== Aptx (Aprataxin), Mus musculus ==

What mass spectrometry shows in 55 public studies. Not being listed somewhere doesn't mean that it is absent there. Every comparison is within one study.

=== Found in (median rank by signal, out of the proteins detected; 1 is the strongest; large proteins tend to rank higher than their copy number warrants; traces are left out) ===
- round spermatids | no. 1900 of 6100 (2 studies, 1400 to 2500)
- testis | no. 3400 of 7200 (4 studies, 2700 to 6300)
- spermatogonia | no. 3500 of 7300 (1 study)
- spermatocytes | no. 3400 of 7000 (1 study)
- immortalized bone marrow-derived macrophages | no. 3000 of 5100 (1 study)
- CD4+ T cells | no. 3700 of 7200 (4 studies, 3400 to 4900)
- IMG microglial cells | no. 4000 of 8100 (1 study)
- nucleus pulposus | no. 2900 of 4300 (1 study)
- C2C12 cells | no. 3900 of 7200 (1 study)
- neural progenitor cells | no. 3900 of 6300 (1 study)
- mIMCD3 cells | no. 3700 of 5400 (1 study)
- primary neurons | no. 4900 of 9200 (1 study)
- colon | no. 4800 of 8800 (1 study)
- mini-oocytes | no. 4100 of 6000 (1 study)
- cortical neurons | no. 4400 of 7000 (2 studies, 3300 to 5500)
- embryonic stem cells | no. 4600 of 7200 (3 studies, 4100 to 5600)
- pluripotent stem cells | no. 4600 of 7000 (1 study)
- Hepa 1-6 cells | no. 4900 of 7800 (1 study)
- bone marrow-derived macrophages | no. 4700 of 7100 (2 studies, 4300 to 5200)
- hematopoietic progenitor cells | no. 4600 of 6600 (1 study)
- B16-F10 cells | no. 4800 of 7400 (1 study)
- CD8+ T cells | no. 4800 of 7100 (5 studies, 4200 to 5300)
- ML-1 cells | no. 4700 of 7000 (1 study)
- embryonic fibroblasts | no. 5000 of 7700 (5 studies, 1700 to 6300)
- spinal cord stem cell cultures | no. 5000 of 7700 (1 study)
- thoracic aorta | no. 5100 of 7900 (1 study)
- somites | no. 5100 of 7500 (1 study)
- activated B cells | no. 5200 of 7800 (2 studies, 4400 to 5900)
- hepatoma cells | no. 5500 of 8600 (1 study)
- thymus | no. 5500 of 8000 (1 study)
- BV-2 cells | no. 5600 of 8100 (1 study)

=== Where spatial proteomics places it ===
- nucleus, including nuclear pore complex | cortical neurons

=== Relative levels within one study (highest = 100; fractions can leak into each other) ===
- fractions of neural stem cells: nucleus 100, cytosol 36, whole 30

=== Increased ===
- activated vs naive — primary B cells from mouse lymph nodes — 1.6x (n=3)
- CD3/CD28 stimulation for 48 h vs not stimulated, Foxk1 knockout — CD8+ T cells from wild-type mice — 1.7x (n=4)
- 96 h vs 0 h — mouse embryonic stem cell-derived gastruloids — 1.5x (n=3)
- 72 h vs 0 h — mouse embryonic stem cell-derived gastruloids — 1.8x (n=3)
- Pam3CSK4 priming then transfected Kdo2-lipid A vs untreated — immortalized bone-marrow-derived macrophages from mice — quantified only in Primed + Kdo2 (n=3)
- round spermatids vs late diplotene spermatocytes — sorted male germ cells from mouse testis — 2.1x (n=3)

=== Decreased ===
- anti-CD40 (40 h) vs naive — B cells purified from lymph nodes of adult C57BL/6 mice — 1.7x (n=3)
- anti-CD40 + IL-4 (40 h) vs naive — B cells purified from lymph nodes of adult C57BL/6 mice — 1.9x (n=3)
- hypoxia vs normoxia, wild type — murine T cells — 1.6x (n=4)
- Mov10l1 conditional knockout vs littermate control — testes of adult mice — 2.4x (n=5)

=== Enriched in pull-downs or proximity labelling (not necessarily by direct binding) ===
- RNA:ISD hybrid vs single-stranded ISD DNA — nucleic acid affinity pull-downs from lysates of mouse RAW 264.7 macrophages — 11x (n=4)
- 5' triphosphate dsRNA vs 5' hydroxyl dsRNA — nucleic acid affinity pull-downs from lysates of mouse RAW 264.7 macrophages — 9.6x (n=4)
- 5' cap0 dsRNA vs 5' hydroxyl dsRNA — nucleic acid affinity pull-downs from lysates of mouse RAW 264.7 macrophages — 4x (n=4)

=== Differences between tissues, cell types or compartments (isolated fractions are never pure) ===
- nucleus vs whole cell input — mouse neural stem cells — 3.4x higher (n=4)
- nucleus vs cytosol — mouse neural stem cells — 2.7x higher (n=4)